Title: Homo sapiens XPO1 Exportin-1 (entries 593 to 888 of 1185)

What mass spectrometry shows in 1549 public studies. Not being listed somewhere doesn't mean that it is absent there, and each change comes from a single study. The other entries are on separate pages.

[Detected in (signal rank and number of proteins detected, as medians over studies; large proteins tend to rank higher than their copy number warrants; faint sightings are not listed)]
blood neutrophils [#770 of 3500 (10 studies, middle half 590 to 1100)]
stem cell-derived islets [#900 of 4700 (1 study)]
UMRC-2 cells [#640 of 2400 (1 study)]
carotid artery [#610 of 2200 (1 study)]
hCMEC/D3 cells [#980 of 5500 (2 studies, 860 to 1100)]
KMS-34 cells [#900 of 4700 (1 study)]
colon organoids [#760 of 3300 (3 studies, 280 to 1100)]
myospheres [#660 of 2500 (1 study)]
HK-2 cells [#900 of 4600 (2 studies, 830 to 980)]
sonicate fluid [#700 of 2700 (1 study)]
iPSC-derived dopaminergic neurons [#1200 of 8800 (1 study)]
infected red blood cells (Plasmodium falciparum with Homo sapiens) [#580 of 1900 (1 study)]
NBL-S cells [#830 of 3900 (1 study)]
prostate cancer organoids [#1100 of 7100 (1 study)]
H441 cells [#1200 of 7600 (3 studies, 1100 to 1400)]
OV231 cells [#1100 of 7200 (1 study)]
dentate gyrus [#940 of 4900 (1 study)]
IMR-32 cells [#760 of 3200 (1 study)]
HGEK-16 gingival keratinocytes (Homo sapiens with Aggregatibacter aphrophilus with Aggregatibacter actinomycetemcomitans) [#780 of 3300 (1 study)]
prefrontal cortex [#1200 of 8500 (1 study)]
intervertebral disc (Homo sapiens with Mycobacterium tuberculosis) [#500 of 1400 (1 study)]
blastocyst [#1000 of 5800 (1 study)]
lung microvascular endothelial cells [#920 of 4600 (1 study)]
bone marrow stromal cells [#720 of 2800 (2 studies, 510 to 930)]
brainstem organoids [#750 of 3000 (1 study)]
blood outgrowth endothelial cells [#1200 of 8300 (1 study)]
intracellular in epithelial cells (Pseudomonas aeruginosa with Homo sapiens) [#890 of 4200 (1 study)]
colon mucosa [#840 of 3700 (4 studies, 640 to 1000)]
mature monocyte-derived dendritic cells (Homo sapiens with human herpesvirus 2) [#860 of 3800 (1 study)]
monocyte-derived mature dendritic cells (Homo sapiens with Human alphaherpesvirus 1) [#860 of 3900 (1 study)]
HGEK-16 gingival keratinocytes (Homo sapiens with Aggregatibacter aphrophilus) [#800 of 3300 (1 study)]
H1975 cells [#760 of 3000 (1 study)]
IGROV1 cells [#1000 of 5200 (1 study)]
nasal epithelium ALI culture [#920 of 4300 (1 study)]
temporal cortex [#970 of 4800 (2 studies, 860 to 1100)]
T24 cells [#930 of 4400 (4 studies, 410 to 1600)]
nasal epithelium ALI culture (Homo sapiens with Severe acute respiratory syndrome coronavirus 2) [#920 of 4300 (1 study)]
QH cells [#840 of 3500 (1 study)]
heart left ventricle [#920 of 4300 (4 studies, 440 to 1900)]
anterior lens capsule [#1000 of 5500 (1 study)]
imBMEP-A cells [#840 of 3500 (1 study)]
foreskin fibroblasts [#770 of 3000 (3 studies, 450 to 820)]
skin organoid epidermis [#1200 of 7100 (1 study)]
monocyte-derived mature dendritic cells [#900 of 3900 (1 study)]
colorectal tumor [#920 of 4000 (5 studies, 490 to 1300)]
brown adipocytes [#800 of 3100 (1 study)]
endothelial colony forming cells [#1300 of 8300 (1 study)]
astrocytes [#920 of 4000 (3 studies, 700 to 1000)]
induced hepatocytes [#1100 of 5900 (1 study)]
iPSC-derived skeletal muscle cells [#500 of 1200 (1 study)]
iPSC-derived microglia [#1000 of 4800 (4 studies, 160 to 1300)]
neutrophils [#790 of 2900 (5 studies, 320 to 1700)]
JHOC-5 cells [#1200 of 6900 (2 studies, 1100 to 1400)]
lung [#850 of 3400 (9 studies, middle half 660 to 1300)]
epidermal keratinocytes [#800 of 2900 (3 studies, 770 to 1200)]
CD4+ CAR-T cells [#1100 of 5100 (1 study)]
CD8+ T cells [#720 of 2400 (4 studies, 460 to 1400)]
cortical neurons [#690 of 2200 (1 study)]
WI-38 cells [#750 of 2500 (1 study)]
hematopoietic stem cells [#880 of 3500 (1 study)]
HD-MB03 cells [#990 of 4300 (2 studies, 940 to 1000)]
HGEK-16 gingival keratinocytes [#840 of 3100 (1 study)]
high-grade glioma [#890 of 3500 (2 studies, 710 to 1100)]
chronic lymphocytic leukemia cells [#940 of 3800 (3 studies, 280 to 1100)]
iris [#800 of 2800 (1 study)]
placental villi [#860 of 3200 (1 study)]
vertebral bone marrow [#420 of 760 (1 study)]
microglia [#1300 of 7200 (1 study)]
gingival fibroblasts (Homo sapiens with Human alphaherpesvirus 1) [#1100 of 5200 (1 study)]
HGEK-16 gingival keratinocytes (Homo sapiens with Aggregatibacter actinomycetemcomitans) [#880 of 3300 (1 study)]
HEL cells [#1100 of 5500 (1 study)]
olfactory neuroepithelial cells [#830 of 2900 (1 study)]
SNU-475 cells [#490 of 1000 (1 study)]
colon submucosa/wall [#840 of 3000 (1 study)]
HCC38 cells [#480 of 960 (1 study)]
right ventricle myocardium [#790 of 2600 (1 study)]
myoblasts (Homo sapiens with Zika virus) [#890 of 3300 (1 study)]
exocrine pancreas [#1200 of 5800 (2 studies, 870 to 1500)]
endometrium [#980 of 4000 (1 study)]
RT-112 cells [#790 of 2600 (2 studies, 110 to 1500)]
ovary [#940 of 3600 (2 studies, 880 to 1000)]
meningioma [#630 of 1600 (2 studies, 620 to 640)]
monocyte-derived dendritic cells [#720 of 2100 (1 study)]
kidney cortex [#1100 of 4600 (2 studies, 880 to 1300)]
breast [#1000 of 4200 (4 studies, 630 to 1700)]
skin [#930 of 3400 (11 studies, middle half 780 to 1100)]
tonsil [#960 of 3600 (2 studies, 820 to 1100)]
luminal progenitor cells [#1200 of 5800 (1 study)]
cardiac microtissue [#920 of 3300 (1 study)]
B cells [#1100 of 4900 (2 studies, 710 to 1500)]
adipose-derived stem cells [#900 of 3100 (1 study)]
dermal fibroblasts [#1200 of 5300 (10 studies, middle half 1000 to 1400)]
bile duct [#1100 of 4600 (1 study)]
WM-266-4 cells [#800 of 2500 (1 study)]
bone marrow [#1000 of 3800 (2 studies, 680 to 1300)]
menstrual blood-derived mesenchymal stem cells [#580 of 1300 (1 study)]
RCC4 cells [#1300 of 6300 (1 study)]
PANC-1 and stellate cell co-culture [#770 of 2200 (1 study)]
small airway [#840 of 2600 (1 study)]
cerebellum [#1000 of 3700 (5 studies, 450 to 1700)]
AC16 cells (Homo sapiens with Severe acute respiratory syndrome coronavirus 2) [#1100 of 4400 (1 study)]
bronchoalveolar lavage fluid [#1100 of 4600 (1 study)]
sperm [#950 of 3300 (8 studies, middle half 870 to 1000)]
adrenal gland [#1300 of 6300 (3 studies, 1300 to 1800)]
brain [#1200 of 4900 (4 studies, 570 to 1800)]
granulosa cells [#1100 of 4000 (4 studies, 390 to 1500)]
liver metastasis [#1400 of 7000 (1 study)]
glioblastoma tumor [#940 of 3100 (1 study)]
glomeruli [#1000 of 3800 (2 studies, 860 to 1200)]
transplanted colon organoids [#1200 of 4700 (1 study)]
mature monocyte-derived dendritic cells (Homo sapiens with human herpesvirus 1) [#1000 of 3800 (1 study)]
monocyte-derived macrophages [#1100 of 3900 (10 studies, middle half 680 to 1400)]
iPSC-derived neural stem cells (Homo sapiens with Zika virus) [#660 of 1500 (1 study)]
vertebra [#1300 of 5700 (1 study)]
iPSC-derived macrophages [#1200 of 4500 (4 studies, 640 to 1400)]
bone marrow plasma cells [#1200 of 4900 (2 studies, 580 to 1800)]
coronary artery smooth muscle cells [#1000 of 3600 (2 studies, 870 to 1200)]
OCI cells [#940 of 2900 (1 study)]
H1944 cells [#900 of 2700 (1 study)]
olfactory bulb [#970 of 3000 (2 studies, 720 to 1200)]
iPSC-derived midbrain dopaminergic neurons [#1400 of 6800 (2 studies, 1200 to 1700)]
ocular surface [#700 of 1600 (1 study)]
VL-17A cells [#1400 of 6100 (1 study)]
pancreatic β-like cell spheroids [#860 of 2400 (1 study)]
liver spheroids [#1400 of 5900 (1 study)]
MD55A3 cells [#1600 of 7700 (1 study)]
adipocytes [#1100 of 3700 (2 studies, 490 to 1700)]
sputum [#910 of 2600 (1 study)]
SK-N-SH cells (Homo sapiens with Severe acute respiratory syndrome coronavirus 2) [#1200 of 4600 (1 study)]
CD8+ CAR-T cells [#1400 of 6400 (1 study)]
SNU-387 cells [#1400 of 6300 (2 studies, 1400 to 1500)]
HK-2 cells (Homo sapiens with Severe acute respiratory syndrome coronavirus 2) [#1200 of 4300 (1 study)]
liver [#1200 of 4700 (20 studies, middle half 1000 to 1800)]
placental villi (Homo sapiens with Zika virus) [#1000 of 3200 (1 study)]
myotubes [#910 of 2500 (3 studies, 320 to 1300)]
pancreatic tumor stroma [#790 of 1900 (1 study)]
circulating osteoprogenitor cells [#960 of 2900 (1 study)]
3D intestinal model (Homo sapiens with Entamoeba histolytica) [#640 of 1200 (1 study)]
drain fluid [#700 of 1500 (1 study)]
ileum [#1100 of 3500 (1 study)]
CaOV3 cells [#1300 of 5000 (1 study)]
cerebral cortex [#1300 of 5500 (5 studies, 1100 to 2100)]
exocrine pancreas parenchyma [#910 of 2500 (1 study)]
metastatic tumor [#840 of 2100 (1 study)]
kidney [#1200 of 3900 (5 studies, 420 to 1400)]
RMG-1 cells [#930 of 2500 (1 study)]
iPSC-derived neural stem cells [#720 of 1500 (1 study)]
iPSC-derived neural stem cells (Homo sapiens with Dengue virus) [#720 of 1500 (1 study)]
prostate [#1300 of 4700 (2 studies, 1100 to 1400)]
urinary bladder [#1000 of 3100 (2 studies, 1000 to 1100)]
appendix [#860 of 2000 (1 study)]
ReN-derived astrocytes [#920 of 2300 (1 study)]
upper respiratory tract swabs (Homo sapiens with Severe acute respiratory syndrome coronavirus 2) [#660 of 1200 (1 study)]
embryo [#660 of 1200 (1 study)]
HEK293T cells (Homo sapiens with Human immunodeficiency virus 2) [#550 of 820 (1 study)]
uterine fluid [#950 of 2400 (1 study)]
soleus muscle [#1300 of 4700 (2 studies, 1000 to 1600)]
lens [#610 of 980 (1 study)]
tumor-associated macrophages [#1300 of 4700 (2 studies, 610 to 2000)]
visceral adipose tissue [#950 of 2400 (2 studies, 820 to 1100)]
jejunal mucosa [#1600 of 6400 (1 study)]
low-grade serous ovarian carcinoma cell lines [#1400 of 5500 (1 study)]
skeletal muscle fibers [#1000 of 2800 (2 studies, 920 to 1200)]
leukocytes [#580 of 880 (1 study)]
tumor interstitial fluid [#940 of 2200 (1 study)]
SCC-25 cells [#1100 of 3300 (1 study)]
placenta [#800 of 1600 (3 studies, 470 to 920)]
olfactory mucosa [#1200 of 3300 (1 study)]
lymph node [#900 of 2000 (1 study)]
follicular fluid [#630 of 980 (1 study)]
3D bone model [#1200 of 3300 (1 study)]
skeletal muscle [#1100 of 2700 (11 studies, middle half 790 to 1600)]
temporal lobe [#1300 of 3800 (1 study)]
infrarenal aorta [#990 of 2300 (1 study)]
SU-DIPGXIII cells [#1000 of 2600 (1 study)]
epidermis of skin equivalent [#1200 of 3700 (1 study)]
pheochromocytoma cells [#1300 of 3600 (1 study)]
oral squamous cell carcinoma [#1400 of 4600 (1 study)]
pancreatic ductal adenocarcinoma cells [#800 of 1400 (1 study)]
cholangiocytes [#1800 of 7500 (1 study)]
CHP-212 cells [#930 of 1900 (1 study)]
differentiated SH-SY5Y cells [#780 of 1300 (1 study)]
mammary gland [#660 of 950 (1 study)]
hepatocytes [#1400 of 4100 (7 studies, 1000 to 1900)]
intrahepatic cholangiocarcinoma cell lines [#1100 of 2700 (1 study)]
Huh7 cells (Homo sapiens with Zika virus) [#920 of 1800 (1 study)]
Huh7 cells (Homo sapiens with Dengue virus) [#930 of 1800 (1 study)]
macrophages [#1300 of 3600 (2 studies, 780 to 1800)]
Purkinje cells [#1300 of 3400 (1 study)]
dermis [#1100 of 2500 (2 studies, 1000 to 1200)]
intestinal organoid monolayers (Homo sapiens with microbial community) [#1800 of 6300 (1 study)]
epidermis [#1100 of 2300 (3 studies, 540 to 1500)]
subcutaneous adipose tissue [#1400 of 3900 (3 studies, 1000 to 3000)]
cardiac fibroblasts [#1300 of 3200 (2 studies, 600 to 1900)]
ileal surface epithelium [#730 of 1100 (1 study)]
MDA-MB-436 cells [#910 of 1600 (1 study)]
maternal-fetal contact region [#780 of 1200 (1 study)]
amnion [#1000 of 2100 (1 study)]
jejunal enterocytes [#1800 of 6200 (1 study)]
CuFi-5 cells [#1400 of 3700 (1 study)]
mature monocyte-derived dendritic cells [#1400 of 3800 (1 study)]
type 1 skeletal muscle fibers [#990 of 1900 (1 study)]
fibroblastic foci [#1200 of 2700 (1 study)]
glomerulus [#980 of 1900 (3 studies, 710 to 1600)]
cerebellar cortex [#880 of 1500 (1 study)]
left ventricle myocardium [#1200 of 2700 (2 studies, 580 to 1800)]
bile [#1000 of 2000 (2 studies, 990 to 1100)]
prostate tumor xenograft [#890 of 1500 (1 study)]
skull [#1500 of 4200 (2 studies, 1400 to 1600)]
C3A cells [#1400 of 3400 (1 study)]
type 2 skeletal muscle fibers [#1000 of 1900 (1 study)]
hepatocyte spheroids [#1400 of 3200 (3 studies, 1100 to 1700)]
tear fluid [#1300 of 3000 (3 studies, 420 to 1600)]
HSC-6 cells [#1400 of 3200 (1 study)]
occipital cortex [#1500 of 3800 (1 study)]
lung adenocarcinoma cells [#2100 of 7100 (2 studies, 930 to 3200)]
trigeminal ganglion [#1200 of 2300 (1 study)]
colon goblet cells [#2000 of 6800 (1 study)]
frontal cortex [#1500 of 3700 (5 studies, 770 to 2800)]
thrombus [#1200 of 2300 (1 study)]
mature scar [#930 of 1400 (1 study)]
interventricular septum [#1800 of 5400 (1 study)]
parietal cortex [#1500 of 3700 (1 study)]
gingiva [#940 of 1400 (1 study)]
carotid atherosclerotic plaque [#1700 of 4400 (1 study)]
alveolar type 2 epithelial cells [#1300 of 2600 (1 study)]
HCT-15 cells [#1900 of 5900 (2 studies, 520 to 3400)]
HepaRG cells [#1200 of 2200 (3 studies, 540 to 1200)]
meninges [#1300 of 2800 (2 studies, 1300 to 1400)]
amygdala [#1100 of 1700 (1 study)]
metastatic pancreatic ductal adenocarcinoma tumor [#2200 of 7000 (1 study)]
thoracic aorta [#2100 of 6800 (1 study)]
surgical drain fluid [#1100 of 1700 (1 study)]
Huh7 cells (Homo sapiens with Poliovirus) [#1100 of 1800 (1 study)]
perirhinal cortex [#1800 of 4900 (1 study)]
left atrium [#1900 of 5300 (1 study)]
thyroid [#1100 of 1900 (1 study)]
lung alveoli [#1100 of 1700 (1 study)]
lymph node perfusate [#1000 of 1500 (1 study)]
proximal tubular epithelial cells [#2100 of 6400 (1 study)]
hippocampus [#1700 of 4200 (3 studies, 920 to 2400)]
brainstem [#1700 of 4000 (1 study)]
left ventricle [#1900 of 5000 (5 studies, 1200 to 2100)]
PEO1 cells [#2100 of 6300 (1 study)]
right atrium [#1900 of 5200 (2 studies, 1800 to 2100)]
substantia nigra [#1900 of 5000 (2 studies, 1700 to 2100)]
femoral artery [#1600 of 3600 (1 study)]
epithelium overlying fibroblastic foci [#1400 of 2500 (1 study)]
ascending colon [#1300 of 2300 (1 study)]
aortic smooth muscle cells [#2000 of 5300 (1 study)]
myocardium [#1500 of 2800 (1 study)]
muscle-tendon tissue [#1600 of 3000 (1 study)]
primary hepatocytes [#2100 of 5400 (2 studies, 1900 to 2300)]
stratum corneum [#1700 of 3500 (1 study)]
pancreatic stroma [#1300 of 2000 (1 study)]
middle temporal gyrus [#1700 of 3200 (1 study)]
sensorimotor cortex [#1700 of 3200 (1 study)]
right atrial appendage [#1900 of 3900 (1 study)]
cartilage chondrocytes [#1700 of 3100 (1 study)]
colorectal adenoma [#2200 of 5200 (2 studies, 2100 to 2300)]
urine [#1500 of 2300 (1 study)]
medulla oblongata [#1700 of 2900 (1 study)]
aortic valve [#2000 of 3800 (1 study)]
rectal cancer [#2100 of 4000 (1 study)]
motor cortex [#1900 of 3000 (1 study)]
amniotic fluid cells [#1800 of 2700 (1 study)]
choroid plexus organoids [#2900 of 6300 (1 study)]
occipital artery [#2400 of 4200 (1 study)]
heart [#2500 of 4200 (3 studies, 450 to 2600)]
mammary xenograft tumor (Homo sapiens with Mus musculus) [#3500 of 8100 (1 study)]
spleen [#2200 of 3200 (1 study)]
temporal artery [#2600 of 4200 (1 study)]
kidney tubules [#2900 of 5000 (1 study)]

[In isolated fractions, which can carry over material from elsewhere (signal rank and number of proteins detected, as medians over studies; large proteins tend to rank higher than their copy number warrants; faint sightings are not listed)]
SHEP21N cells, membranes [#19 of 3200 (1 study)]
naive pluripotent stem cells, chromatin [#44 of 5600 (1 study)]
fetal cortex cerebroids, insoluble extracellular matrix fraction [#50 of 2500 (1 study)]
RT4 cells, amyloid fraction [#37 of 1300 (1 study)]
K562 cells, lysosomal insoluble fraction [#76 of 3600 (1 study)]
DiFi cells, extracellular nanoparticles [#51 of 1300 (1 study)]
metastatic melanoma tissue, extracellular vesicles [#120 of 6000 (1 study)]
MDA-MB-231 cells, sheddome supernatant [#79 of 2100 (1 study)]
HEK293T cells, FUS droplets [#87 of 2400 (1 study)]
K562 cells, NP-40-soluble fraction [#130 of 5400 (1 study)]
HT-1197 cells, amyloid fraction [#71 of 1500 (1 study)]
P493-6 cells, membranes [#100 of 2700 (1 study)]
PC-3 cells, membranes [#140 of 4600 (1 study)]
PANC-1 cells, cell surface [#79 of 1400 (1 study)]
MT-2 cells, culture medium (Homo sapiens with human T-lymphotropic virus 1) [#62 of 830 (1 study)]
Ewing sarcoma xenograft tumors, plasma membrane (Homo sapiens with Mus musculus) [#94 of 1800 (1 study)]
HEK293 cells, soluble fraction [#140 of 4300 (1 study)]
MIA PaCa-2 cells, cell surface [#84 of 1300 (1 study)]
C-33 A cells, cytoplasm [#120 of 2300 (1 study)]
keratinocytes, integrin adhesion complexes [#100 of 1500 (1 study)]
HEK293 cells, polysome fractions 9-10 [#160 of 2900 (1 study)]
HEK293 cells, cytosol [#140 of 2200 (2 studies, 130 to 150)]
fibroblasts, cytosol (Homo sapiens with Murine respirovirus) [#240 of 5900 (1 study)]